## Gallus gallus CAMK2D (Calcium/calmodulin-dependent protein kinase type II delta chain)

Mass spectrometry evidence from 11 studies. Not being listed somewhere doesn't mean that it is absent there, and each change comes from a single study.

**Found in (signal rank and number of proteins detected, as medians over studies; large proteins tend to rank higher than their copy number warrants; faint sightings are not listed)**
• brain  #880 of 6300 (1 study)
• breast muscle  #420 of 1300 (1 study)
• bursa of Fabricius (Gallus gallus with Reticuloendotheliosis virus)  #1000 of 5600 (1 study)
• chondrogenic micromass culture  #1200 of 5900 (1 study)
• upper beak epithelium  #880 of 1500 (1 study)
• embryonic fibroblasts  #1100 of 2300 (1 study)
• DT40 cells  #1700 of 5100 (2 studies, 1400 to 2100)
• midbrain  #3400 of 5800 (1 study)
• liver  #3700 of 5300 (1 study)

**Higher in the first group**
• chondrogenic micromass cultures from chicken embryonic limb bud chondroprogenitor cells; day 15 vs day 1 of chondrogenic culture: 5.5x (n=3)
• chondrogenic micromass cultures from chicken embryonic limb bud chondroprogenitor cells; day 6 vs day 1 of chondrogenic culture: 3.7x (n=3)

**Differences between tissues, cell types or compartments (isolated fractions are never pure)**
• Gallus gallus embryo cells; migrasomes (trypsin) vs cell body: 1.5x lower (n=2)